## Pnpla2 (Patatin-like phospholipase domain-containing protein 2) in Rattus norvegicus

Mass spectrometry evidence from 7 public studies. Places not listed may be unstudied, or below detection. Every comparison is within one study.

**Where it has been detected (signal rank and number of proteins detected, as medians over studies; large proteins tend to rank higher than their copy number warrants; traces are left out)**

- left ventricle — no. 2700 of 5400 (1 study)
- right ventricle — no. 2800 of 5300 (1 study)
- cultured neuronal cells — no. 4100 of 6300 (1 study)

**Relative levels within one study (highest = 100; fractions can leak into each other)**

- angiotumoroids 100, microvascular fragment spheroids 91, tumor cell spheroids 39

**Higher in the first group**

- angiotumoroids of primary rat breast tumor cells co-cultured with adipose-derived microvascular fragments in low-attachment culture vs spheroids of primary rat breast tumor cells grown in low-attachment culture | angiotumoroid (tumor cells plus microvascular fragments) vs tumor cell spheroid | 2.5-fold (n=4)
- rat PC12 cells (total cell lysate) | ATG5 knockout vs wild type | quantified only in ATG5 KO (n=3)

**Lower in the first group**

- rat INS-1E insulinoma cells | thapsigargin 200 nM (16 h) vs untreated | 5.4-fold (n=2)
- rat INS-1E insulinoma cells | thapsigargin 200 nM (24 h) vs untreated | 4.6-fold (n=2)
- rat alveolar macrophage NR8383 cells | iE-DAP with CDX vs iE-DAP alone | 1.6-fold (n=4)

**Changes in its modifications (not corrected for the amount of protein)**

- S422 phosphorylation (P0C548): differentiated rat L6 myotubes | berberine vs untreated | 2.6-fold higher (n=4)
- S422 phosphorylation (P0C548): differentiated rat L6 myotubes | DNP vs untreated | 6-fold higher (n=4)
- S422 phosphorylation (P0C548): differentiated rat L6 myotubes | aripiprazole vs untreated | quantified only in aripiprazole (n=4)